Title: Arabidopsis thaliana DExH-box ATP-dependent RNA helicase DExH7, chloroplastic (At1g58060)

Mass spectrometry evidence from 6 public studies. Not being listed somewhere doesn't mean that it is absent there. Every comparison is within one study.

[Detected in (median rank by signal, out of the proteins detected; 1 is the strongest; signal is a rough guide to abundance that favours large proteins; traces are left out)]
- seedling	rank 3500 of 5800 (1 study)
- root	rank 4300 of 7100 (4 studies, 3000 to 5400)

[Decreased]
- Arabidopsis thaliana Col-0 plants | nitrogen starvation vs control with nitrogen | 2.4x (n=4)